2-hydroxyacyl-CoA lyase (hacl-1) in Caenorhabditis elegans

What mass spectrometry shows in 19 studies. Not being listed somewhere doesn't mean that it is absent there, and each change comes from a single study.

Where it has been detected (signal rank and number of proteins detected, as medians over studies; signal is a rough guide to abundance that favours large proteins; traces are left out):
intestine [rank 330 of 2100 (1 study)]
whole organism [rank 520 of 3500 (5 studies, 480 to 530)]
whole body [rank 320 of 1200 (4 studies, 97 to 570)]
whole animal [rank 740 of 5000 (3 studies, 720 to 760)]
L4 larva [rank 480 of 1700 (1 study)]
young adult [rank 530 of 1100 (1 study)]
gonad [rank 870 of 2500 (1 study)]
adult worm [rank 1000 of 2100 (1 study)]
whole worm [rank 850 of 1400 (1 study)]
embryo [rank 1300 of 1900 (1 study)]

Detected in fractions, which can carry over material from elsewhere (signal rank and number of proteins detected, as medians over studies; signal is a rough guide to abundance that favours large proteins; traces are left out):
whole animal, polysomes [rank 500 of 2900 (1 study)]
whole animal, insoluble fraction [rank 660 of 3900 (1 study)]

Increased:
mobility class C vs mobility class A, in single whole aged Caenorhabditis elegans worms: 2.4× (n=10)
mobility class C vs mobility class B, in single whole aged Caenorhabditis elegans worms: 2.4× (n=10)

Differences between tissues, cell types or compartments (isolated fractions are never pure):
gonad vs intestine, single-worm tissue, in Caenorhabditis elegans: 7.3× lower (n=6)
gonad vs intestine, tissue pooled from five worms, in Caenorhabditis elegans: 11× lower (n=4)
gonad vs intestine, in Caenorhabditis elegans: 19× lower (n=3)